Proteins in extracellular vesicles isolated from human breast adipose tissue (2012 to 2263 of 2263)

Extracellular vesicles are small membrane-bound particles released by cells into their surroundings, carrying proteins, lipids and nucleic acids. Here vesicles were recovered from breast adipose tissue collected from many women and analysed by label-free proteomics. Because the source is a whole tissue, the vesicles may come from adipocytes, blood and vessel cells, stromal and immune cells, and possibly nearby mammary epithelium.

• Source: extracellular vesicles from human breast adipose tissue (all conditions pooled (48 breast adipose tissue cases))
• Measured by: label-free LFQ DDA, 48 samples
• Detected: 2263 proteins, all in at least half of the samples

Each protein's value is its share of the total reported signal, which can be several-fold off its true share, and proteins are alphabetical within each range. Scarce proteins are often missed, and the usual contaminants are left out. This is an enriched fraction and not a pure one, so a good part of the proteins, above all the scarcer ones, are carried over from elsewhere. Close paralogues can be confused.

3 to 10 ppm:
{"gene name": "AARSD1", "accession": "Q9BTE6", "annotated in": "cytoplasm"}
{"gene name": "ABCC1", "accession": "P33527", "annotated in": "cell membrane and basolateral cell membrane"}
{"gene name": "ACAA1", "accession": "P09110", "annotated in": "peroxisome"}
{"gene name": "ACOT7", "accession": "O00154", "annotated in": "cytoplasm and cytosol"}
{"gene name": "ACOT9", "accession": "Q9Y305", "annotated in": "mitochondrion"}
{"gene name": "ACY1", "accession": "Q03154", "annotated in": "cytoplasm"}
{"gene name": "ADGRE5", "accession": "P48960", "annotated in": "cell membrane and secreted"}
{"gene name": "AGRN", "accession": "O00468", "annotated in": "secreted and extracellular space"}
{"gene name": "ARHGAP17", "accession": "Q68EM7", "annotated in": "membrane and cytoplasm"}
{"gene name": "ARHGEF6", "accession": "Q15052", "annotated in": "cell projection and lamellipodium"}
{"gene name": "ARMC10", "accession": "Q8N2F6", "annotated in": "endoplasmic reticulum and mitochondrion"}
{"gene name": "ATE1", "accession": "O95260", "annotated in": "nucleus and cytoplasm"}
{"gene name": "BIRC6", "accession": "Q9NR09", "annotated in": "Golgi and endosome"}
{"gene name": "BPNT2", "accession": "Q9NX62", "annotated in": "Golgi"}
{"gene name": "BTN3A3/BTN3A1", "accession": "O00478", "annotated in": "cell membrane"}
{"gene name": "CALD1", "accession": "Q05682", "annotated in": "cytoplasm and cytoskeleton"}
{"gene name": "CALHM2", "accession": "Q9HA72", "annotated in": "cell membrane"}
{"gene name": "CAMP", "accession": "P49913", "annotated in": "secreted and vesicle"}
{"gene name": "CDIPT", "accession": "O14735", "annotated in": "endoplasmic reticulum and cell membrane"}
{"gene name": "CDK2", "accession": "P24941", "annotated in": "cytoplasm and cytoskeleton"}
{"gene name": "COG1", "accession": "Q8WTW3", "annotated in": "Golgi"}
{"gene name": "CPT2", "accession": "P23786", "annotated in": "mitochondrion"}
{"gene name": "DIP2C", "accession": "Q9Y2E4", "annotated in": ""}
{"gene name": "DMTN", "accession": "Q08495", "annotated in": "cytoplasm and cytosol"}
{"gene name": "DPM1", "accession": "O60762", "annotated in": "endoplasmic reticulum"}
{"gene name": "EEA1", "accession": "Q15075", "annotated in": "cytoplasm and early endosome membrane"}
{"gene name": "EIF2AK2", "accession": "P19525", "annotated in": "cytoplasm and nucleus"}
{"gene name": "EIF2B2", "accession": "P49770", "annotated in": "cytoplasm and cytosol"}
{"gene name": "ERH", "accession": "P84090", "annotated in": "nucleus"}
{"gene name": "ERMAP", "accession": "Q96PL5", "annotated in": "cell membrane and cytoplasm"}
{"gene name": "EXOC7", "accession": "Q9UPT5", "annotated in": "cytoplasm and cytosol"}
{"gene name": "FMNL2/FMNL3", "accession": "Q96PY5", "annotated in": "cytoplasm"}
{"gene name": "GALNT2", "accession": "Q10471", "annotated in": "Golgi and secreted"}
{"gene name": "GATD1", "accession": "Q8NB37", "annotated in": "secreted and early endosome"}
{"gene name": "GCDH", "accession": "Q92947", "annotated in": "mitochondrion"}
{"gene name": "GIMAP4", "accession": "Q9NUV9", "annotated in": "cytoplasm and cytosol"}
{"gene name": "GLOD4", "accession": "Q9HC38", "annotated in": "mitochondrion"}
{"gene name": "GNPDA1", "accession": "P46926", "annotated in": "cytoplasm"}
{"gene name": "GOLT1B", "accession": "Q9Y3E0", "annotated in": "Golgi"}
{"gene name": "GPC6", "accession": "Q9Y625", "annotated in": "cell membrane and secreted"}
{"gene name": "IGLV5-39/IGLV5-45", "accession": "A0A0G2JS06", "annotated in": "secreted and cell membrane"}
{"gene name": "INPP4A", "accession": "Q96PE3", "annotated in": "early endosome membrane and recycling endosome membrane"}
{"gene name": "IPO11", "accession": "Q9UI26", "annotated in": "cytoplasm and nucleus"}
{"gene name": "IPO4", "accession": "Q8TEX9", "annotated in": "cytoplasm and nucleus"}
{"gene name": "IPO8", "accession": "O15397", "annotated in": "cytoplasm and nucleus"}
{"gene name": "ISLR", "accession": "O14498", "annotated in": "secreted"}
{"gene name": "ISOC2", "accession": "Q96AB3", "annotated in": "cytoplasm and nucleus"}
{"gene name": "KIF1C", "accession": "O43896", "annotated in": "cytoplasm and cytoskeleton"}
{"gene name": "KPNA1", "accession": "P52294", "annotated in": "cytoplasm and nucleus"}
{"gene name": "MAN1A1", "accession": "P33908", "annotated in": "Golgi"}
{"gene name": "MAP2K4", "accession": "P45985", "annotated in": "cytoplasm and nucleus"}
{"gene name": "MAP2K6", "accession": "P52564", "annotated in": "nucleus and cytoplasm"}
{"gene name": "MOCS3", "accession": "O95396", "annotated in": "cytoplasm and cytosol"}
{"gene name": "MTX1", "accession": "Q13505", "annotated in": "membrane and mitochondrion"}
{"gene name": "MTX2", "accession": "O75431", "annotated in": "mitochondrion"}
{"gene name": "MYBBP1A", "accession": "Q9BQG0", "annotated in": "cytoplasm and nucleus"}
{"gene name": "MYO1E", "accession": "Q12965", "annotated in": "cytoplasm and cytoskeleton"}
{"gene name": "NAIP", "accession": "Q13075", "annotated in": ""}
{"gene name": "NAT1", "accession": "P18440", "annotated in": "cytoplasm"}
{"gene name": "NBAS", "accession": "A2RRP1", "annotated in": "cytoplasm and endoplasmic reticulum"}
{"gene name": "NCSTN", "accession": "Q92542", "annotated in": "membrane and cytoplasmic vesicle membrane"}
{"gene name": "NNT", "accession": "Q13423", "annotated in": "mitochondrion"}
{"gene name": "NOTCH2", "accession": "Q04721", "annotated in": "cell membrane and nucleus"}
{"gene name": "NPM1", "accession": "P06748", "annotated in": "nucleus and nucleolus"}
{"gene name": "NPR3", "accession": "P17342", "annotated in": "cell membrane"}
{"gene name": "NSFL1C", "accession": "Q9UNZ2", "annotated in": "nucleus and Golgi"}
{"gene name": "NUCB2", "accession": "P80303", "annotated in": "Golgi and membrane"}
{"gene name": "NUP85", "accession": "Q9BW27", "annotated in": "nucleus and nuclear pore complex"}
{"gene name": "OGA", "accession": "O60502", "annotated in": "nucleus and cytoplasm"}
{"gene name": "OLFML1", "accession": "Q6UWY5", "annotated in": "secreted"}
{"gene name": "OSBPL11", "accession": "Q9BXB4", "annotated in": "late endosome membrane and Golgi"}
{"gene name": "PACS1", "accession": "Q6VY07", "annotated in": "Golgi"}
{"gene name": "PCCB", "accession": "P05166", "annotated in": "mitochondrion"}
{"gene name": "PDHX", "accession": "O00330", "annotated in": "mitochondrion"}
{"gene name": "PDXDC1", "accession": "Q6P996", "annotated in": ""}
{"gene name": "PEA15", "accession": "Q15121", "annotated in": "cytoplasm"}
{"gene name": "PFKFB1", "accession": "P16118", "annotated in": ""}
{"gene name": "PITPNA", "accession": "Q00169", "annotated in": "cytoplasm and nucleus"}
{"gene name": "PLCD3", "accession": "Q8N3E9", "annotated in": "membrane and cytoplasm"}
{"gene name": "PLD3", "accession": "Q8IV08", "annotated in": "endoplasmic reticulum and lysosome"}
{"gene name": "PPM1B", "accession": "O75688", "annotated in": "cytoplasm and cytosol"}
{"gene name": "PPP2R5E", "accession": "Q16537", "annotated in": "cytoplasm"}
{"gene name": "PRCP", "accession": "P42785", "annotated in": "lysosome"}
{"gene name": "PREB", "accession": "Q9HCU5", "annotated in": "endoplasmic reticulum and nucleus"}
{"gene name": "PRG4", "accession": "Q92954", "annotated in": "secreted"}
{"gene name": "PRKD2/PRKD3", "accession": "Q9BZL6", "annotated in": "cytoplasm and cell membrane"}
{"gene name": "PTGES2", "accession": "Q9H7Z7", "annotated in": "Golgi and cytoplasm"}
{"gene name": "PTPRA", "accession": "P18433", "annotated in": "cell membrane and cell junction"}
{"gene name": "PTPRE", "accession": "P23469", "annotated in": "cell membrane and cytoplasm"}
{"gene name": "QSOX1", "accession": "O00391", "annotated in": "Golgi and secreted"}
{"gene name": "RBX1", "accession": "P62877", "annotated in": "cytoplasm and nucleus"}
{"gene name": "RCC2", "accession": "Q9P258", "annotated in": "nucleus and nucleolus"}
{"gene name": "RHOT1", "accession": "Q8IXI2", "annotated in": "mitochondrion"}
{"gene name": "RIGI", "accession": "O95786", "annotated in": "cytoplasm and cell projection"}
{"gene name": "RNF14", "accession": "Q9UBS8", "annotated in": "cytoplasm and nucleus"}
{"gene name": "RPL37A", "accession": "P61513", "annotated in": "cytoplasm"}
{"gene name": "RPS10/RPS10P5", "accession": "P46783", "annotated in": "cytoplasm and nucleus"}
{"gene name": "RPS28", "accession": "P62857", "annotated in": "cytoplasm and cytosol"}
{"gene name": "RUFY1", "accession": "Q96T51", "annotated in": "early endosome membrane"}
{"gene name": "SCD", "accession": "O00767", "annotated in": "endoplasmic reticulum"}
{"gene name": "SCFD2", "accession": "Q8WU76", "annotated in": ""}
{"gene name": "SDSL", "accession": "Q96GA7", "annotated in": ""}
{"gene name": "SEC16A", "accession": "O15027", "annotated in": "endoplasmic reticulum and Golgi"}
{"gene name": "SERPINA7", "accession": "P05543", "annotated in": "secreted"}
{"gene name": "SF3B5", "accession": "Q9BWJ5", "annotated in": "nucleus"}
{"gene name": "SIRT2", "accession": "Q8IXJ6", "annotated in": "nucleus and cytoplasm"}
{"gene name": "SLC1A5", "accession": "Q15758", "annotated in": "cell membrane and melanosome"}
{"gene name": "SLC25A10", "accession": "Q9UBX3", "annotated in": "mitochondrion"}
{"gene name": "SNRPA1", "accession": "P09661", "annotated in": "nucleus"}
{"gene name": "SNRPF", "accession": "P62306", "annotated in": "cytoplasm and cytosol"}
{"gene name": "SNX33", "accession": "Q8WV41", "annotated in": "cytoplasm and cytosol"}
{"gene name": "SRPRA", "accession": "P08240", "annotated in": "endoplasmic reticulum"}
{"gene name": "SSB", "accession": "P05455", "annotated in": "nucleus"}
{"gene name": "STIM1", "accession": "Q13586", "annotated in": "cell membrane and endoplasmic reticulum"}
{"gene name": "STK39", "accession": "Q9UEW8", "annotated in": "cytoplasm and nucleus"}
{"gene name": "SUPT16H", "accession": "Q9Y5B9", "annotated in": "nucleus and chromosome"}
{"gene name": "TAPBP", "accession": "O15533", "annotated in": "endoplasmic reticulum"}
{"gene name": "TBCE", "accession": "Q15813", "annotated in": "cytoplasm and cytoskeleton"}
{"gene name": "TBCEL", "accession": "Q5QJ74", "annotated in": "cytoplasm and cytoskeleton"}
{"gene name": "TEP1", "accession": "Q99973", "annotated in": "nucleus and chromosome"}
{"gene name": "THUMPD3", "accession": "Q9BV44", "annotated in": "cytoplasm"}
{"gene name": "TMEM120A", "accession": "Q9BXJ8", "annotated in": "cell membrane and nucleus"}
{"gene name": "TNKS1BP1", "accession": "Q9C0C2", "annotated in": "nucleus and cytoplasm"}
{"gene name": "TRAPPC5", "accession": "Q8IUR0", "annotated in": "Golgi and endoplasmic reticulum"}
{"gene name": "TRAPPC8", "accession": "Q9Y2L5", "annotated in": "Golgi"}
{"gene name": "TRIP12", "accession": "Q14669", "annotated in": "nucleus and nucleoplasm"}
{"gene name": "TUBGCP4", "accession": "Q9UGJ1", "annotated in": "cytoplasm and cytoskeleton"}
{"gene name": "TXNRD1", "accession": "Q16881", "annotated in": "cytoplasm and nucleus"}
{"gene name": "UBAC1", "accession": "Q9BSL1", "annotated in": "cytoplasm"}
{"gene name": "UBE2Z", "accession": "Q9H832", "annotated in": "cytoplasm and nucleus"}
{"gene name": "UQCRFS1/UQCRFS1P1", "accession": "P47985", "annotated in": "mitochondrion"}
{"gene name": "UVRAG", "accession": "Q9P2Y5", "annotated in": "late endosome and lysosome"}
{"gene name": "VPS53", "accession": "Q5VIR6", "annotated in": "Golgi and endosome membrane"}

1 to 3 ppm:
{"gene": "ACHE", "accession": "P22303", "annotated in": "synapse and secreted"}
{"gene": "AGPAT3", "accession": "Q9NRZ7", "annotated in": "endoplasmic reticulum and nucleus"}
{"gene": "AK3", "accession": "Q9UIJ7", "annotated in": "mitochondrion"}
{"gene": "ALDH1B1", "accession": "P30837", "annotated in": "mitochondrion"}
{"gene": "ANAPC1", "accession": "Q9H1A4", "annotated in": ""}
{"gene": "ARMCX2", "accession": "Q7L311", "annotated in": "mitochondrion"}
{"gene": "ATM", "accession": "Q13315", "annotated in": "nucleus and cytoplasmic vesicle"}
{"gene": "BPNT1", "accession": "O95861", "annotated in": ""}
{"gene": "CALHM5", "accession": "Q8N5C1", "annotated in": "membrane"}
{"gene": "CBX3", "accession": "Q13185", "annotated in": "nucleus"}
{"gene": "CDS2", "accession": "O95674", "annotated in": "endoplasmic reticulum"}
{"gene": "CNOT1", "accession": "A5YKK6", "annotated in": "cytoplasm and p-body"}
{"gene": "COG2", "accession": "Q14746", "annotated in": "Golgi"}
{"gene": "COG6", "accession": "Q9Y2V7", "annotated in": "Golgi"}
{"gene": "CPSF7", "accession": "Q8N684", "annotated in": "nucleus and cytoplasm"}
{"gene": "DDX46", "accession": "Q7L014", "annotated in": "nucleus and cajal body"}
{"gene": "DHX30", "accession": "Q7L2E3", "annotated in": "cytoplasm and mitochondrion"}
{"gene": "DHX38", "accession": "Q92620", "annotated in": "nucleus"}
{"gene": "DIP2B", "accession": "Q9P265", "annotated in": "cell projection and dendrite"}
{"gene": "DIS3", "accession": "Q9Y2L1", "annotated in": "cytoplasm and nucleus"}
{"gene": "DMXL1", "accession": "Q9Y485", "annotated in": ""}
{"gene": "DNAAF5", "accession": "Q86Y56", "annotated in": "cytoplasm and dynein axonemal particle"}
{"gene": "DOK2", "accession": "O60496", "annotated in": ""}
{"gene": "ECHDC3", "accession": "Q96DC8", "annotated in": "mitochondrion"}
{"gene": "EMC2", "accession": "Q15006", "annotated in": "endoplasmic reticulum"}
{"gene": "ERO1A", "accession": "Q96HE7", "annotated in": "endoplasmic reticulum and Golgi"}
{"gene": "FABP3", "accession": "P05413", "annotated in": "cytoplasm"}
{"gene": "FCN1", "accession": "O00602", "annotated in": "secreted and cell membrane"}
{"gene": "FKBP15", "accession": "Q5T1M5", "annotated in": "cytoplasm and cell projection"}
{"gene": "GBA1", "accession": "P04062", "annotated in": "lysosome"}
{"gene": "GCLC", "accession": "P48506", "annotated in": ""}
{"gene": "GNS", "accession": "P15586", "annotated in": "lysosome"}
{"gene": "GOLIM4", "accession": "O00461", "annotated in": "Golgi and endosome membrane"}
{"gene": "GSS", "accession": "P48637", "annotated in": ""}
{"gene": "H3C15/H3-4/H3C1", "accession": "Q71DI3", "annotated in": "nucleus and chromosome"}
{"gene": "HACD3", "accession": "Q9P035", "annotated in": "endoplasmic reticulum"}
{"gene": "HGS", "accession": "O14964", "annotated in": "cytoplasm and early endosome membrane"}
{"gene": "HNRNPA1", "accession": "P09651", "annotated in": "nucleus and cytoplasm"}
{"gene": "IGHD", "accession": "P01880", "annotated in": "secreted and cell membrane"}
{"gene": "IL6", "accession": "P05231", "annotated in": "secreted"}
{"gene": "IPO13", "accession": "O94829", "annotated in": "cytoplasm and nucleus"}
{"gene": "IPO9", "accession": "Q96P70", "annotated in": "cytoplasm and nucleus"}
{"gene": "KANK1", "accession": "Q14678", "annotated in": "cytoplasm and cell cortex"}
{"gene": "KPNA3", "accession": "O00505", "annotated in": "cytoplasm and nucleus"}
{"gene": "KYNU", "accession": "Q16719", "annotated in": "cytoplasm and cytosol"}
{"gene": "LPIN1", "accession": "Q14693", "annotated in": "cytoplasm and cytosol"}
{"gene": "LRP2", "accession": "P98164", "annotated in": "apical cell membrane and endosome lumen"}
{"gene": "LRRC40", "accession": "Q9H9A6", "annotated in": ""}
{"gene": "MAP1A", "accession": "P78559", "annotated in": "cytoplasm and cytoskeleton"}
{"gene": "MAPK9/MAPK10", "accession": "P45984", "annotated in": "cytoplasm and nucleus"}
{"gene": "MBNL1", "accession": "Q9NR56", "annotated in": "nucleus and cytoplasm"}
{"gene": "ME2", "accession": "P23368", "annotated in": "mitochondrion"}
{"gene": "METTL26", "accession": "Q96S19", "annotated in": ""}
{"gene": "MICAL1", "accession": "Q8TDZ2", "annotated in": "cytoplasm and cytoskeleton"}
{"gene": "MMP9", "accession": "P14780", "annotated in": "secreted and extracellular space"}
{"gene": "MRI1", "accession": "Q9BV20", "annotated in": "nucleus and cytoplasm"}
{"gene": "MTARC2", "accession": "Q969Z3", "annotated in": "mitochondrion and peroxisome"}
{"gene": "MTM1", "accession": "Q13496", "annotated in": "cytoplasm and cell membrane"}
{"gene": "NDUFA9", "accession": "Q16795", "annotated in": "mitochondrion"}
{"gene": "NEMF", "accession": "O60524", "annotated in": "cytoplasm and cytosol"}
{"gene": "NIBAN2", "accession": "Q96TA1", "annotated in": "cytoplasm and cytosol"}
{"gene": "NSDHL", "accession": "Q15738", "annotated in": "endoplasmic reticulum and lipid droplet"}
{"gene": "NSUN2", "accession": "Q08J23", "annotated in": "nucleus and nucleolus"}
{"gene": "NTMT1", "accession": "Q9BV86", "annotated in": "nucleus"}
{"gene": "NUP155", "accession": "O75694", "annotated in": "nucleus and nuclear pore complex"}
{"gene": "NXF1", "accession": "Q9UBU9", "annotated in": "nucleus and nucleoplasm"}
{"gene": "OAS2", "accession": "P29728", "annotated in": "cytoplasm and perinuclear region"}
{"gene": "OSBPL8", "accession": "Q9BZF1", "annotated in": "endoplasmic reticulum and nucleus"}
{"gene": "PARP14", "accession": "Q460N5", "annotated in": "nucleus and cytoplasm"}
{"gene": "PDGFRA", "accession": "P16234", "annotated in": "cell membrane and cell projection"}
{"gene": "PIEZO1", "accession": "Q92508", "annotated in": "endoplasmic reticulum and cell membrane"}
{"gene": "PLEKHF1", "accession": "Q96S99", "annotated in": "nucleus and cytoplasm"}
{"gene": "PNMA1", "accession": "Q8ND90", "annotated in": "nucleus and nucleolus"}
{"gene": "PNPLA6", "accession": "Q8IY17", "annotated in": "endoplasmic reticulum"}
{"gene": "PSMB10", "accession": "P40306", "annotated in": "cytoplasm and nucleus"}
{"gene": "PTGS1", "accession": "P23219", "annotated in": "microsome membrane and endoplasmic reticulum"}
{"gene": "PTPN12", "accession": "Q05209", "annotated in": "cytoplasm and cell junction"}
{"gene": "PTTG1IP", "accession": "P53801", "annotated in": "membrane and cytoplasm"}
{"gene": "RAP2C", "accession": "Q9Y3L5", "annotated in": "cytoplasm and recycling endosome membrane"}
{"gene": "RIPOR1", "accession": "Q6ZS17", "annotated in": "cytoplasm and Golgi"}
{"gene": "RMDN2", "accession": "Q96LZ7", "annotated in": "membrane and cytoplasm"}
{"gene": "RPAP1", "accession": "Q9BWH6", "annotated in": "nucleus"}
{"gene": "RPE", "accession": "Q96AT9", "annotated in": ""}
{"gene": "SAE1", "accession": "Q9UBE0", "annotated in": "nucleus"}
{"gene": "SARM1", "accession": "Q6SZW1", "annotated in": "cytoplasm and cell projection"}
{"gene": "SCARA5", "accession": "Q6ZMJ2", "annotated in": "cell membrane"}
{"gene": "SCRIB", "accession": "Q14160", "annotated in": "cell membrane and cell junction"}
{"gene": "SEC23IP", "accession": "Q9Y6Y8", "annotated in": "cytoplasmic vesicle and copii-coated vesicle membrane"}
{"gene": "SEC24A", "accession": "O95486", "annotated in": "cytoplasmic vesicle and copii-coated vesicle membrane"}
{"gene": "SETD7", "accession": "Q8WTS6", "annotated in": "nucleus and chromosome"}
{"gene": "SHC1", "accession": "P29353", "annotated in": "cytoplasm and cell junction"}
{"gene": "SMARCC2", "accession": "Q8TAQ2", "annotated in": "nucleus"}
{"gene": "SNRNP70", "accession": "P08621", "annotated in": "nucleus and nucleoplasm"}
{"gene": "SNTA1", "accession": "Q13424", "annotated in": "cell membrane and sarcolemma"}
{"gene": "SPG11", "accession": "Q96JI7", "annotated in": "cytoplasm and cytosol"}
{"gene": "SRRT", "accession": "Q9BXP5", "annotated in": "nucleus and nucleoplasm"}
{"gene": "TBC1D2B", "accession": "Q9UPU7", "annotated in": "early endosome"}
{"gene": "TFCP2", "accession": "Q12800", "annotated in": "nucleus"}
{"gene": "TMEM245", "accession": "Q9H330", "annotated in": "membrane"}
{"gene": "TRAM1", "accession": "Q15629", "annotated in": "endoplasmic reticulum"}
{"gene": "TRAPPC11", "accession": "Q7Z392", "annotated in": "Golgi"}
{"gene": "TRIM38", "accession": "O00635", "annotated in": "cytoplasm"}
{"gene": "TSPAN9", "accession": "O75954", "annotated in": "membrane"}
{"gene": "TWF2", "accession": "Q6IBS0", "annotated in": "cytoplasm and cytoskeleton"}
{"gene": "UACA", "accession": "Q9BZF9", "annotated in": "nucleus and cytoplasm"}
{"gene": "UBR1", "accession": "Q8IWV7", "annotated in": "cytoplasm and cytosol"}
{"gene": "UBR3", "accession": "Q6ZT12", "annotated in": "membrane"}
{"gene": "UROD", "accession": "P06132", "annotated in": "cytoplasm and cytosol"}
{"gene": "USP11", "accession": "P51784", "annotated in": "nucleus and cytoplasm"}
{"gene": "VAPB", "accession": "O95292", "annotated in": "endoplasmic reticulum"}
{"gene": "WASF2", "accession": "Q9Y6W5", "annotated in": "cytoplasm and cytoskeleton"}
{"gene": "WDR35", "accession": "Q9P2L0", "annotated in": "cytoplasm and cytoskeleton"}
{"gene": "WDR37", "accession": "Q9Y2I8", "annotated in": "cytoplasm and nucleus"}
{"gene": "ZBTB20", "accession": "Q9HC78", "annotated in": "nucleus"}

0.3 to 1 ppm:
{"gene": "MON1B", "accession": "Q7L1V2", "annotated in": ""}
{"gene": "MTMR14", "accession": "Q8NCE2", "annotated in": "cytoplasm"}
{"gene": "NUMA1", "accession": "Q14980", "annotated in": "nucleus and nucleoplasm"}
{"gene": "PCMTD1", "accession": "Q96MG8", "annotated in": "cytoplasm and membrane"}
{"gene": "RTN2", "accession": "O75298", "annotated in": "endoplasmic reticulum and sarcoplasmic reticulum membrane"}